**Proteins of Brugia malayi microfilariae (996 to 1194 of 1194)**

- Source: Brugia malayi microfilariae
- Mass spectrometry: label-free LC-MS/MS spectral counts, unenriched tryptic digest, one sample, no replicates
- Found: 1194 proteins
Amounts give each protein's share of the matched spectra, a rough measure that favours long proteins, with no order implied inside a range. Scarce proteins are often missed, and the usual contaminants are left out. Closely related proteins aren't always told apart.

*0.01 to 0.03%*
- A0A0J9XV41 – BMA-IMB-3, isoform a
- Bm-CPL-3 – Cathepsin L-like cysteine proteinase
- Bm10178 – Cuticle collagen sqt-1, putative
- Bm11073 – Uncharacterized protein
- Bm11265 – CAP-Gly domain containing protein
- Bm11999 – Bm12995
- Bm12399 – Clc-like protein
- Bm12813 – Bm12813
- Bm13699 – RNA helicase
- Bm13843 – Acetyl-CoA acyltransferases family protein
- Bm14035 – Density-regulated protein
- Bm14070 – Protein transport protein Sec61 subunit beta
- Bm14086 – Electron transfer flavoprotein subunit alpha
- Bm1575 – Uncharacterized protein
- Bm1715 – Bm1715
- Bm17381 – ANK_REP_REGION domain-containing protein
- Bm18095 – Beta-lactamase domain-containing protein
- Bm18140 – Bm7621, isoform a
- Bm1819 – Protein phosphatase methylesterase 1
- Bm1823 – Bm1823, isoform b
- Bm1_01235 – Tropomyosin, putative
- Bm1_07370 – Heat shock factor binding protein 1, putative
- Bm1_24580 – ATP synthase F(0) complex subunit e, mitochondrial
- Bm1_26785 – Mitochondrial fission 1 protein
- Bm1_48300 – Eukaryotic translation initiation factor 3 subunit I
- Bm1_48865 – Casein kinase II subunit beta
- Bm1_50645 – Uridine diphosphate glucose pyrophosphatase NUDT14
- Bm1_50845 – Elongation factor Ts, mitochondrial
- Bm1_55670 – WD40 repeat-containing protein SMU1
- Bm2115 – Bm2115
- Bm2291 – Bm2291
- Bm2317 – Bm2317, isoform a
- Bm2332 – Bm2332
- Bm2602 – Bm2602
- Bm2798 – Bm2798
- Bm2916 – Galectin
- Bm3228 – Bm3228
- Bm3389 – Bm3389
- Bm3597 – Flavoprotein
- Bm3672 – Phosphatidylglycerophosphatase and protein-tyrosine phosphatase 1
- Bm3723 – Sugar phosphate phosphatase
- Bm382 – Uncharacterized protein
- Bm3844 – Transthyretin-like family protein
- Bm3968 – Bm3968, isoform b
- Bm4020 – Bm4020
- Bm4034 – protein-serine/threonine phosphatase
- Bm4070 – Bm4070
- Bm4125 – Cytochrome b-c1 complex subunit 8
- Bm4310 – Bm4310
- Bm4324 – Probable ATP-dependent RNA helicase DDX46
- Bm4332 – MICOS complex subunit MIC10
- Bm4523 – Bm4523, isoform j
- Bm4597 – Bm4597
- Bm4648 – Bm4648
- Bm4855 – ATP-dependent Clp protease, ATP-binding subunit, putative
- Bm5121 – Bm5121
- Bm5353 – Probable glycerol kinase
- Bm5768 – Bm5768
- Bm5886 – Enhancer of rudimentary homolog
- Bm6047 – Cytochrome b-c1 complex subunit 6
- Bm6104 – Bm6104
- Bm6201 – Bm6201
- Bm6282 – Bm6282
- Bm6374 – Torsin
- Bm6424 – Bm6424
- Bm6434 – V-type proton ATPase proteolipid subunit
- Bm6514 – Transmembrane 9 superfamily member
- Bm6683 – Bm6683
- Bm6811 – Bm6811
- Bm6822 – Endoplasmic reticulum transmembrane protein
- Bm7074 – Bm7074
- Bm7246 – BMA-LEV-11, isoform f
- Bm7328 – Bm7328
- Bm7665 – Glucosidase 2 subunit beta
- Bm7898 – Bm7898
- Bm8018 – Oligosaccharyltransferase complex subunit
- Bm8743 – Bm8743
- Bm8751 – HMG box domain-containing protein
- Bm8916 – Bm8916
- Bm9296 – Translin
- Bm9345 – Bm9345
- Bm9546 – Bm9546
- Bm9772 – Protein CASC3
- Bm9871 – Bm9871
- Bma-aqp-7 – BMA-AQP-7
- Bma-arr-1 – BMA-ARR-1, isoform c
- Bma-arx-3 – Actin-related protein 2/3 complex subunit
- Bma-ath-1 – palmitoyl-protein hydrolase
- bma-cav-1 – BMA-CAV-1
- bma-cdc-5l – Bm3024
- Bma-ced-9.2 – Apoptosis regulator proteins, Bcl-2 family protein
- Bma-chch-3 – MICOS complex subunit MIC19
- bma-cisd-1 – Bm6130
- bma-clc-5 – BMA-CLC-5
- Bma-clp-1.1 – Bm2028, isoform f
- Bma-coq-6 – BMA-COQ-6, isoform a
- Bma-cpf-1 – Cleavage stimulation factor 50 kDa subunit
- Bma-cpt-2 – Choline/Carnitine o-acyltransferase family protein
- bma-cul-2 – Cullin-2
- Bma-cyn-11 – Peptidyl-prolyl cis-trans isomerase
- bma-cyn-13 – Peptidyl-prolyl cis-trans isomerase E
- Bma-dgn-1 – Dystroglycan 1
- bma-dnj-29 – BMA-DNJ-29
- Bma-eat-3 – Dynamin-like GTPase OPA1, mitochondrial
- Bma-eif-1.A – Eukaryotic translation initiation factor 4C
- bma-eif-3.d – Eukaryotic translation initiation factor 3 subunit D
- Bma-eif-3.J – BMA-EIF-3.J
- Bma-elb-1 – Ubiquitin-like domain-containing protein
- Bma-elc-1 – Elongin-C
- bma-erfa-3 – BMA-ERFA-3
- Bma-fce-1 – CAAX prenyl protease
- bma-gana-1 – Alpha-galactosidase
- Bma-ger-1 – GDP-L-fucose synthase
- bma-gpc-1 – Guanine nucleotide-binding protein subunit gamma
- Bma-grl-17 – BMA-GRL-17
- bma-hcf-1 – BMA-HCF-1
- bma-hid-1 – BMA-HID-1
- Bma-ifa-1 – Intermediate filament protein Ov71, putative
- bma-inx-3 – Innexin
- bma-isp-1.2 – Cytochrome b-c1 complex subunit Rieske, mitochondrial
- bma-jph-1 – Bm5918
- Bma-laf-1 – RNA helicase
- bma-lcmt-1 – Leucine carboxyl methyltransferase 1
- bma-let-70.1 – E2 ubiquitin-conjugating enzyme
- Bma-let-711 – CCR4-Not complex component, Not1 family protein
- Bma-let-721.1 – Electron transfer flavoprotein-ubiquinone oxidoreductase
- bma-lsm-6 – U6 snRNA-associated Sm-like protein LSm6
- Bma-mec-7 – Tubulin beta chain
- bma-mev-1 – BMA-MEV-1
- Bma-mif-2 – BMA-MIF-2, isoform d
- bma-mig-2 – BMA-MIG-2
- bma-mrpl-12 – BMA-MRPL-12
- Bma-nduf-5 – BMA-NDUF-5
- bma-nft-1 – Nitrilase and fragile histidine triad fusion protein NitFhit
- Bma-nkcc-1 – BMA-NKCC-1
- Bma-nmy-1 – Myosin heavy chain, nonmuscle type 1, putative
- bma-nol-16 – Nucleolar protein 16
- bma-npp-5 – Nuclear pore complex protein
- Bma-pbs-7 – Proteasome subunit beta
- bma-plrg-1 – Pleiotropic regulator 1
- bma-ppt-1 – Palmitoyl-protein thioesterase 1
- Bma-pqn-59 – BMA-PQN-59
- bma-praf-3 – PRA1 family protein
- Bma-prp-38 – Pre-mRNA-splicing factor 38
- Bma-rab-3 – Ras-related protein Rab-3
- Bma-ral-1 – small monomeric GTPase
- Bma-ran-2 – BMA-RAN-2, isoform b
- bma-rbm-17 – Splicing factor 45
- bma-rbm-5 – Bm5673
- Bma-repo-1 – Splicing factor 3A subunit 2
- Bma-rpb-2 – DNA-directed RNA polymerase subunit beta
- bma-rpl-15 – Ribosomal protein L15
- bma-rpl-22.1 – Large ribosomal subunit protein eL22
- Bma-rpl-28 – Large ribosomal subunit protein eL28
- bma-rpl-30 – Large ribosomal subunit protein eL30
- Bma-rpl-32 – 60S ribosomal protein L32
- bma-rpl-34 – Large ribosomal subunit protein eL34
- bma-rpn-11 – 26S proteasome non-ATPase regulatory subunit 14
- Bma-rpn-13 – Proteasomal ubiquitin receptor ADRM1 homolog
- bma-rpn-5 – BMA-RPN-5
- bma-rps-26 – 40S ribosomal protein S26
- bma-rps-27 – 40S ribosomal protein S27, putative
- bma-rsp-4 – BMA-RSP-4
- Bma-scm-1 – Secretory carrier-associated membrane protein
- Bma-sdpn-1 – Protein kinase C and casein kinase substrate in neurons protein 2, putative
- Bma-sdz-24 – Replication protein A subunit
- bma-sec-22 – BMA-SEC-22
- bma-sel-9 – BMA-SEL-9
- bma-skp-1 – BMA-SKP-1
- Bma-smc-3 – Structural maintenance of chromosomes protein
- bma-snx-3 – Sorting nexin-3
- bma-stl-1 – BMA-STL-1
- bma-stt-3 – dolichyl-diphosphooligosaccharide--protein glycotransferase
- bma-sut-2 – Zinc finger CCCH domain-containing protein 14
- bma-swsn-6 – Actin-like protein 6B, putative
- Bma-tag-196 – BMA-TAG-196
- Bma-tag-210 – Obg-like ATPase 1
- bma-tba-5 – Tubulin alpha chain
- Bma-thoc-2 – THO complex subunit 2
- bma-tmed-12 – Bm4518
- Bma-tomm-22 – Mitochondrial import receptor subunit TOM22 homolog
- bma-top-1 – DNA topoisomerase I
- bma-trap-1 – Translocon-associated protein subunit alpha
- Bma-ttyh-1 – Protein tweety homolog
- bma-txl-1 – Bm6793
- bma-ubl-5 – Ubiquitin-like protein 5
- bma-uev-1 – BMA-UEV-1
- bma-unc-37 – BMA-UNC-37, isoform b
- Bma-unc-95 – LIM zinc-binding domain-containing protein
- Bma-urm-1 – Ubiquitin-related modifier 1 homolog
- Bma-uso-1 – Uso1 / p115 like vesicle tethering protein, head region containing protein
- Bma-usp-5 – Ubiquitin carboxyl-terminal hydrolase
- bma-vha-5 – V-type proton ATPase subunit a
- bma-wbp-11 – Bm3805
- Bma-zipt-11 – Zinc transporter ZIP11
- cox2 – cytochrome-c oxidase
- P67877 – Cuticular glutathione peroxidase
- Q01202 – Paramyosin
- rpa1 – Large ribosomal subunit protein P1